**rplJ (50S ribosomal protein L10), Citrobacter rodentium**

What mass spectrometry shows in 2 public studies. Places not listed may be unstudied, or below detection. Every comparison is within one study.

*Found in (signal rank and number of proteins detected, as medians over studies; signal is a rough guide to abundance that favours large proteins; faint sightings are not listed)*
- colon epithelium (Mus musculus with Citrobacter rodentium): #3300 of 6300 (1 study)

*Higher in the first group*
- EpCAM+ colonic epithelial cells sorted from distal colon of C57BL/6 mice; wild-type C. rodentium-attached cells (6 dpi) vs uninfected: 14-fold (n=3)
- EpCAM+ colonic epithelial cells sorted from distal colon of C57BL/6 mice; CRM12 C. rodentium-attached cells (6 dpi) vs uninfected: 4.6-fold (n=3)
- EpCAM+ colonic epithelial cells sorted from distal colon of C57BL/6 mice; C. rodentium-attached vs non-attached cells, wild-type infection at 6 dpi: 9.8-fold (n=3)
- EpCAM+ colonic epithelial cells sorted from distal colon of C57BL/6 mice; C. rodentium-attached vs non-attached cells, CRM12 infection at 6 dpi: 4-fold (n=3)